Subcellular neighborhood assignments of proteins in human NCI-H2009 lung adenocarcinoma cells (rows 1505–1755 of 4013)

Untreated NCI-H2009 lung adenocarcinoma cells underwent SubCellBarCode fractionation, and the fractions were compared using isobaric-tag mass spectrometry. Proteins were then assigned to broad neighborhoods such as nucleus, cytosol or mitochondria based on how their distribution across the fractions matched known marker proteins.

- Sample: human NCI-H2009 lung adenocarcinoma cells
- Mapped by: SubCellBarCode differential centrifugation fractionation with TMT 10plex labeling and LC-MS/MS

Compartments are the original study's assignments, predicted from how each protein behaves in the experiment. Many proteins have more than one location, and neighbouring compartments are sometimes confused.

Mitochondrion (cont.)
SLC30A9 (Proton-coupled zinc antiporter SLC30A9, mitochondrial) [Q6PML9]; SLC35A4 (Probable UDP-sugar transporter protein SLC35A4) [Q96G79]: UniProt's location: Golgi; SMIM12 (Small integral membrane protein 12) [Q96EX1]: UniProt's location: membrane; SMIM20 (Small integral membrane protein 20) [Q8N5G0]; SMIM26 (Small integral membrane protein 26) [A0A096LP01]; SMIM8 (Small integral membrane protein 8) [Q96KF7]: UniProt's location: membrane; SNTB1 (Beta-1-syntrophin) [Q13884]: UniProt's location: cell membrane and sarcolemma; SPATA20 (Spermatogenesis-associated protein 20) [Q8TB22]: UniProt's location: secreted; SPG7 (Mitochondrial inner membrane m-AAA protease component paraplegin) [Q9UQ90]; SQOR (Sulfide:quinone oxidoreductase, mitochondrial) [Q9Y6N5]; SSBP1 (Single-stranded DNA-binding protein, mitochondrial) [Q04837]; STOML2 (Stomatin-like protein 2, mitochondrial) [Q9UJZ1]; SUCLA2 (Succinate--CoA ligase [ADP-forming] subunit beta, mitochondrial) [Q9P2R7]; SUCLG1 (Succinate--CoA ligase [ADP/GDP-forming] subunit alpha, mitochondrial) [P53597]; SUCLG2 (Succinate--CoA ligase [GDP-forming] subunit beta, mitochondrial) [Q96I99]; SUGCT (Succinyl-CoA:glutarate CoA-transferase) [Q9HAC7]; SUPV3L1 (ATP-dependent RNA helicase SUPV3L1, mitochondrial) [Q8IYB8]; SURF1 (Surfeit locus protein 1) [Q15526]; SYBU (Syntabulin) [Q9NX95]: UniProt's location: cytoplasm and cytoskeleton; SYNPO (Synaptopodin) [Q8N3V7]: UniProt's location: cytoplasm and cytoskeleton.
TACO1 (Translational activator of cytochrome c oxidase 1) [Q9BSH4]; TAMM41 (Phosphatidate cytidylyltransferase, mitochondrial) [Q96BW9]; TARS2 (Threonine--tRNA ligase, mitochondrial) [Q9BW92]; TAZ (Tafazzin family protein) [A0A0S2Z4E6]; TBRG4 (FAST kinase domain-containing protein 4) [Q969Z0]; TDRKH (Tudor and KH domain-containing protein) [Q9Y2W6]; TFB2M (Dimethyladenosine transferase 2, mitochondrial) [Q9H5Q4]; TFEB (Transcription factor EB) [P19484]: UniProt's location: nucleus and cytoplasm; TFPI2 (Tissue factor pathway inhibitor 2) [P48307]: UniProt's location: secreted; THEM4 (Acyl-coenzyme A thioesterase THEM4) [Q5T1C6]; THNSL1 (Threonine synthase-like 1) [Q8IYQ7]; TIMM10 (Mitochondrial import inner membrane translocase subunit Tim10) [P62072]; TIMM13 (Mitochondrial import inner membrane translocase subunit Tim13) [Q9Y5L4]; TIMM17A (Mitochondrial import inner membrane translocase subunit Tim17-A) [Q99595]; TIMM17B (Mitochondrial import inner membrane translocase subunit Tim17-B) [O60830]; TIMM21 (Mitochondrial import inner membrane translocase subunit Tim21) [Q9BVV7]; TIMM22 (Mitochondrial import inner membrane translocase subunit Tim22) [Q9Y584]; TIMM23 (Mitochondrial import inner membrane translocase subunit Tim23) [O14925]; TIMM29 (Mitochondrial import inner membrane translocase subunit Tim29) [Q9BSF4]; TIMM44 (Mitochondrial import inner membrane translocase subunit TIM44) [O43615].
TIMM50 (Mitochondrial import inner membrane translocase subunit TIM50) [Q3ZCQ8]; TIMM9 (Mitochondrial import inner membrane translocase subunit Tim9) [Q9Y5J7]; TIMMDC1 (Complex I assembly factor TIMMDC1, mitochondrial) [Q9NPL8]; TK2 (Thymidine kinase 2, mitochondrial) [O00142]; TM2D3 (TM2 domain-containing protein 3) [Q9BRN9]: UniProt's location: membrane; TMEM11 (Transmembrane protein 11, mitochondrial) [P17152]; TMEM126A (Transmembrane protein 126A) [Q9H061]; TMEM126B (Complex I assembly factor TMEM126B, mitochondrial) [Q8IUX1]; TMEM143 (Transmembrane protein 143) [Q96AN5]: UniProt's location: membrane; TMEM160 (Transmembrane protein 160) [Q9NX00]; TMEM177 (Transmembrane protein 177) [Q53S58]; TMEM186 (Transmembrane protein 186) [Q96B77]; TMEM223 (Transmembrane protein 223) [A0PJW6]; TMEM242 (Transmembrane protein 242) [Q9NWH2]; TMEM54 (Transmembrane protein 54) [Q969K7]: UniProt's location: membrane; TMEM65 (Transmembrane protein 65) [Q6PI78]; TMEM70 (Transmembrane protein 70, mitochondrial) [Q9BUB7]; TOMM20 (Mitochondrial import receptor subunit TOM20 homolog) [Q15388]; TOMM22 (Mitochondrial import receptor subunit TOM22 homolog) [Q9NS69]; TOMM40 (Mitochondrial import receptor subunit TOM40 homolog) [O96008].
TOMM40L (Mitochondrial import receptor subunit TOM40B) [Q969M1]; TOMM5 (Mitochondrial import receptor subunit TOM5 homolog) [Q8N4H5]; TOMM70 (Mitochondrial import receptor subunit TOM70) [O94826]; TRABD (TraB domain-containing protein) [Q9H4I3]; TRAK1 (Trafficking kinesin-binding protein 1) [Q9UPV9]; TRAP1 (Heat shock protein 75 kDa, mitochondrial) [Q12931]; TRMT10C (tRNA methyltransferase 10 homolog C) [Q7L0Y3]; TRMT2B (tRNA (uracil-5-)-methyltransferase homolog B) [Q96GJ1]; TSFM (Elongation factor Ts, mitochondrial) [P43897]; TSPO (Translocator protein) [P30536]; TTBK2 (Tau-tubulin kinase 2) [Q6IQ55]: UniProt's location: cell projection and cilium; TTC19 (Tetratricopeptide repeat protein 19, mitochondrial) [Q6DKK2]; TUFM (Elongation factor Tu, mitochondrial) [P49411]; TXN2 (Thioredoxin, mitochondrial) [Q99757]; TXNIP (Thioredoxin-interacting protein) [Q9H3M7]: UniProt's location: cytoplasm and nucleus; TXNRD2 (Thioredoxin reductase 2, mitochondrial) [Q9NNW7]; UQCC1 (Ubiquinol-cytochrome c reductase complex assembly factor 1) [Q9NVA1]; UQCC2 (Ubiquinol-cytochrome c reductase complex assembly factor 2) [Q9BRT2]; UQCC3 (Ubiquinol-cytochrome-c reductase complex assembly factor 3) [Q6UW78]; UQCR10 (Cytochrome b-c1 complex subunit 9) [Q9UDW1].
UQCRB (Cytochrome b-c1 complex subunit 7) [P14927]; UQCRC1 (Cytochrome b-c1 complex subunit 1, mitochondrial) [P31930]; UQCRC2 (Cytochrome b-c1 complex subunit 2, mitochondrial) [P22695]; UQCRFS1 (Cytochrome b-c1 complex subunit Rieske, mitochondrial) [P47985]; UQCRH (Cytochrome b-c1 complex subunit 6, mitochondrial) [P07919]; UQCRQ (Cytochrome b-c1 complex subunit 8) [O14949]; USP30 (Ubiquitin carboxyl-terminal hydrolase 30) [Q70CQ3]; UTRN (Utrophin) [P46939]: UniProt's location: postsynaptic cell membrane and cytoplasm; VDAC1 (Non-selective voltage-gated ion channel VDAC1) [P21796]; VDAC2 (Non-selective voltage-gated ion channel VDAC2) [P45880]; VDAC3 (Non-selective voltage-gated ion channel VDAC3) [Q9Y277]; VWA8 (von Willebrand factor A domain-containing protein 8) [A3KMH1]; XPNPEP3 (Xaa-Pro aminopeptidase 3) [Q9NQH7]; YARS2 (Tyrosine--tRNA ligase, mitochondrial) [Q9Y2Z4]; YME1L1 (ATP-dependent zinc metalloprotease YME1L1) [Q96TA2]; ZADH2 (15-oxoprostaglandin 13-reductase) [Q4G1C4]; ZMYND10 (Zinc finger MYND domain-containing protein 10) [O75800]: UniProt's location: cytoplasm and cytoskeleton; ZNF76 (Zinc finger protein 76) [P36508]: UniProt's location: nucleus.

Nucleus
AASDH (Beta-alanine-activating enzyme) [Q4L235]; AASS (Alpha-aminoadipic semialdehyde synthase, mitochondrial) [Q9UDR5]: UniProt's location: mitochondrion; AATF (Protein AATF) [Q9NY61]; ABHD10 (Palmitoyl-protein thioesterase ABHD10, mitochondrial) [Q9NUJ1]: UniProt's location: mitochondrion; ABRAXAS1 (BRCA1-A complex subunit Abraxas 1) [Q6UWZ7]; ABT1 (Activator of basal transcription 1) [Q9ULW3]; ACADM (Medium-chain specific acyl-CoA dehydrogenase, mitochondrial) [P11310]: UniProt's location: mitochondrion; ACADS (Short-chain specific acyl-CoA dehydrogenase, mitochondrial) [P16219]: UniProt's location: mitochondrion; ACD (Adrenocortical dysplasia protein homolog) [Q96AP0]; ACIN1 (Apoptotic chromatin condensation inducer in the nucleus) [Q9UKV3]; ACO2 (Aconitate hydratase, mitochondrial) [Q99798]: UniProt's location: mitochondrion; ACOT2 (Acyl-coenzyme A thioesterase 2, mitochondrial) [P49753]: UniProt's location: mitochondrion; ACP6 (Lysophosphatidic acid phosphatase type 6) [Q9NPH0]: UniProt's location: mitochondrion; ACSBG1 (Long-chain-fatty-acid--CoA ligase ACSBG1) [Q96GR2]: UniProt's location: cytoplasm and cytoplasmic vesicle.
ACSS3 (Acyl-CoA synthetase short-chain family member 3, mitochondrial) [Q9H6R3]: UniProt's location: mitochondrion; ACTR8 (Actin-related protein 8) [Q9H981]; ADAP1 (Arf-GAP with dual PH domain-containing protein 1) [O75689]; ADAR (Double-stranded RNA-specific adenosine deaminase) [P55265]; ADARB1 (Double-stranded RNA-specific editase 1) [P78563]; ADAT1 (tRNA-specific adenosine deaminase 1) [Q9BUB4]; ADNP (Activity-dependent neuroprotector homeobox protein) [Q9H2P0]; ADNP2 (Activity-dependent neuroprotector homeobox protein 2) [Q6IQ32]; AEBP1 (Adipocyte enhancer-binding protein 1) [Q8IUX7]; AEBP2 (Zinc finger protein AEBP2) [Q6ZN18]; AFAP1 (Actin filament-associated protein 1) [Q8N556]: UniProt's location: cytoplasm and cytoskeleton; AFF1 (AF4/FMR2 family member 1) [P51825]; AFF4 (AF4/FMR2 family member 4) [Q9UHB7]; AGGF1 (Angiogenic factor with G patch and FHA domains 1) [Q8N302]: UniProt's location: cytoplasm and secreted.
AGO3 (Protein argonaute-3) [Q9H9G7]: UniProt's location: cytoplasm and p-body; AGR2 (Anterior gradient protein 2 homolog) [O95994]: UniProt's location: secreted and endoplasmic reticulum; AHCTF1 (Protein ELYS) [Q8WYP5]; AHDC1 (Transcription factor Gibbin) [Q5TGY3]; AHNAK (Neuroblast differentiation-associated protein AHNAK) [Q09666]; AK2 (Adenylate kinase 2, mitochondrial) [P54819]: UniProt's location: mitochondrion; AKAP17A (A-kinase anchor protein 17A) [Q02040]; AKAP8 (A-kinase anchor protein 8) [O43823]; AKAP8L (A-kinase anchor protein 8-like) [Q9ULX6]; AKIRIN1 (Akirin-1) [Q9H9L7]; AKIRIN2 (Akirin-2) [Q53H80]; ALDH18A1 (Delta-1-pyrroline-5-carboxylate synthase) [P54886]: UniProt's location: mitochondrion; ALDH5A1 (Succinate-semialdehyde dehydrogenase, mitochondrial) [P51649]: UniProt's location: mitochondrion; ALKBH2 (DNA oxidative demethylase ALKBH2) [Q6NS38].
ALKBH5 (RNA demethylase ALKBH5) [Q6P6C2]; AMBRA1 (Activating molecule in BECN1-regulated autophagy protein 1) [Q9C0C7]; AMMECR1L (AMMECR1-like protein) [Q6DCA0]; ANAPC13 (Anaphase-promoting complex subunit 13) [Q9BS18]; ANAPC16 (Anaphase-promoting complex subunit 16) [Q96DE5]; ANAPC7 (Anaphase-promoting complex subunit 7) [Q9UJX3]; ANGEL2 (Protein angel homolog 2) [Q5VTE6]; ANKRA2 (Ankyrin repeat family A protein 2) [Q9H9E1]: UniProt's location: cytoplasm and cytoskeleton; ANKRD10 (Ankyrin repeat domain-containing protein 10) [Q9NXR5]; ANKRD11 (Ankyrin repeat domain-containing protein 11) [Q6UB99]; ANKRD12 (Ankyrin repeat domain-containing protein 12) [Q6UB98]; ANLN (Anillin) [Q9NQW6]; ANP32A (Acidic leucine-rich nuclear phosphoprotein 32 family member A) [P39687]; ANP32B (Acidic leucine-rich nuclear phosphoprotein 32 family member B) [Q92688].
ANP32D (Acidic leucine-rich nuclear phosphoprotein 32 family member D) [O95626]; ANP32E (Acidic leucine-rich nuclear phosphoprotein 32 family member E) [Q9BTT0]; APBB2 (Amyloid beta precursor protein binding family B member 2) [Q92870]: UniProt's location: endoplasmic reticulum and Golgi; APC (Adenomatous polyposis coli protein) [P25054]: UniProt's location: cell junction and adherens junction; APEX1 (DNA repair nuclease/redox regulator APEX1) [P27695]; API5 (Apoptosis inhibitor 5) [Q9BZZ5]; APLF (Aprataxin and PNK-like factor) [Q8IW19]; APOBEC3C (DNA dC->dU-editing enzyme APOBEC-3C) [Q9NRW3]; APOBEC3F (DNA dC->dU-editing enzyme APOBEC-3F) [Q8IUX4]: UniProt's location: cytoplasm and p-body; APOBEC3G (DNA dC->dU-editing enzyme APOBEC-3G) [Q9HC16]; APTX (Aprataxin) [Q7Z2E3]; AQR (RNA helicase aquarius) [O60306]; ARGLU1 (Arginine and glutamate-rich protein 1) [Q9NWB6]; ARHGAP31 (Rho GTPase-activating protein 31) [Q2M1Z3]: UniProt's location: cell projection and lamellipodium.
ARID1A (AT-rich interactive domain-containing protein 1A) [O14497]; ARID1B (AT-rich interactive domain-containing protein 1B) [Q8NFD5]; ARID2 (AT-rich interactive domain-containing protein 2) [Q68CP9]; ARID3A (AT-rich interactive domain-containing protein 3A) [Q99856]; ARID3B (AT-rich interactive domain-containing protein 3B) [Q8IVW6]; ARID4A (AT-rich interactive domain-containing protein 4A) [P29374]; ARID5B (AT-rich interactive domain-containing protein 5B) [Q14865]; ARL6IP4 (ADP-ribosylation factor-like protein 6-interacting protein 4) [Q66PJ3]; ARL6IP6 (ADP-ribosylation factor-like protein 6-interacting protein 6) [Q8N6S5]; ARNT (Aryl hydrocarbon receptor nuclear translocator) [P27540]; ARSA (Arylsulfatase A) [P15289]: UniProt's location: endoplasmic reticulum and lysosome; ARSB (Arylsulfatase B) [P15848]: UniProt's location: lysosome and cell surface; ARSK (Arylsulfatase K) [Q6UWY0]: UniProt's location: secreted and lysosome; ASB7 (Ankyrin repeat and SOCS box protein 7) [Q9H672].
ASF1A (Histone chaperone ASF1A) [Q9Y294]; ASF1B (Histone chaperone ASF1B) [Q9NVP2]; ASH1L (Histone-lysine N-methyltransferase ASH1L) [Q9NR48]; ASH2L (Set1/Ash2 histone methyltransferase complex subunit ASH2) [Q9UBL3]; ASTE1 (Single-strand DNA endonuclease ASTE1) [Q2TB18]; ASXL1 (Polycomb group protein ASXL1) [Q8IXJ9]; ASXL2 (Putative Polycomb group protein ASXL2) [Q76L83]; ATAD2 (ATPase family AAA domain-containing protein 2) [Q6PL18]; ATAD2B (ATPase family AAA domain-containing protein 2B) [Q9ULI0]; ATF1 (Cyclic AMP-dependent transcription factor ATF-1) [P18846]; ATF2 (Cyclic AMP-dependent transcription factor ATF-2) [P15336]; ATF3 (Cyclic AMP-dependent transcription factor ATF-3) [P18847]; ATF4 (Cyclic AMP-dependent transcription factor ATF-4) [P18848]; ATF7 (Cyclic AMP-dependent transcription factor ATF-7) [P17544].
ATF7IP2 (Activating transcription factor 7-interacting protein 2) [Q5U623]; ATM (Serine-protein kinase ATM) [Q13315]; ATMIN (ATM interactor) [O43313]; ATN1 (Atrophin-1) [P54259]; ATPAF2 (ATP synthase mitochondrial F1 complex assembly factor 2) [Q8N5M1]: UniProt's location: mitochondrion; ATRX (Transcriptional regulator ATRX) [P46100]; ATXN1 (Ataxin-1) [P54253]; ATXN1L (Ataxin-1-like) [P0C7T5]; ATXN7 (Ataxin-7) [O15265]; ATXN7L2 (Ataxin-7-like protein 2) [Q5T6C5]; ATXN7L3 (Ataxin-7-like protein 3) [Q14CW9]; AUNIP (Aurora kinase A- and ninein-interacting protein) [Q9H7T9]; AURKB (Aurora kinase B) [Q96GD4]; AUTS2 (Autism susceptibility gene 2 protein) [Q8WXX7].
B3GLCT (Beta-1,3-glucosyltransferase) [Q6Y288]: UniProt's location: endoplasmic reticulum; BAHCC1 (BAH and coiled-coil domain-containing protein 1) [Q9P281]; BAP1 (Ubiquitin carboxyl-terminal hydrolase BAP1) [Q92560]; BARD1 (BRCA1-associated RING domain protein 1) [Q99728]; BAZ1A (Bromodomain adjacent to zinc finger domain protein 1A) [Q9NRL2]; BAZ1B (Tyrosine-protein kinase BAZ1B) [Q9UIG0]; BAZ2A (Bromodomain adjacent to zinc finger domain protein 2A) [Q9UIF9]; BBX (HMG box transcription factor BBX) [Q8WY36]; BCAS2 (Pre-mRNA-splicing factor SPF27) [O75934]; BCAT2 (Branched-chain-amino-acid aminotransferase, mitochondrial) [O15382]: UniProt's location: mitochondrion; BCCIP (BRCA2 and CDKN1A-interacting protein) [Q9P287]; BCL7A (B-cell CLL/lymphoma 7 protein family member A) [Q4VC05]; BCL7C (B-cell CLL/lymphoma 7 protein family member C) [Q8WUZ0]; BCL9 (B-cell CLL/lymphoma 9 protein) [O00512].
BCL9L (B-cell CLL/lymphoma 9-like protein) [Q86UU0]; BCLAF1 (Bcl-2-associated transcription factor 1) [Q9NYF8]; BCLAF3 (BCLAF1 and THRAP3 family member 3) [A2AJT9]: UniProt's location: mitochondrion; BCOR (BCL-6 corepressor) [Q6W2J9]; BCORL1 (BCL-6 corepressor-like protein 1) [Q5H9F3]; BDP1 (Transcription factor TFIIIB component B'' homolog) [A6H8Y1]; BEND3 (BEN domain-containing protein 3) [Q5T5X7]; BEND5 (BEN domain-containing protein 5) [Q7L4P6]; BHLHE40 (Class E basic helix-loop-helix protein 40) [O14503]; BICRA (BRD4-interacting chromatin-remodeling complex-associated protein) [Q9NZM4]; BIRC5 (Baculoviral IAP repeat-containing protein 5) [O15392]; BLM (RecQ-like DNA helicase BLM) [P54132]; BMS1 (Ribosome biogenesis protein BMS1 homolog) [Q14692]; BNC2 (Zinc finger protein basonuclin-2) [Q6ZN30].
BOD1L1 (Biorientation of chromosomes in cell division protein 1-like 1) [Q8NFC6]; BOP1 (Ribosome biogenesis protein BOP1) [Q14137]; BPTF (Nucleosome-remodeling factor subunit BPTF) [Q12830]; BRD1 (Bromodomain-containing protein 1) [O95696]; BRD2 (Bromodomain-containing protein 2) [P25440]; BRD3 (Bromodomain-containing protein 3) [Q15059]; BRD4 (Bromodomain-containing protein 4) [O60885]; BRD7 (Bromodomain-containing protein 7) [Q9NPI1]; BRD9 (Bromodomain-containing protein 9) [Q9H8M2]; BRDT (Bromodomain testis-specific protein) [Q58F21]; BRIX1 (Ribosome biogenesis protein BRX1 homolog) [Q8TDN6]; BRMS1 (Breast cancer metastasis-suppressor 1) [Q9HCU9]; BRMS1L (Breast cancer metastasis-suppressor 1-like protein) [Q5PSV4].